Sus scrofa RAVER2 Ribonucleoprotein, PTB binding 2

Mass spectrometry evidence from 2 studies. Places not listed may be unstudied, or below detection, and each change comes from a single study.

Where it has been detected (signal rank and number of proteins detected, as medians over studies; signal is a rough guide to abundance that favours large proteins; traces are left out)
* ileum	no. 1100 of 3300 (1 study)
* cecum	no. 2500 of 3500 (1 study)
* pancreas	no. 3200 of 6000 (1 study)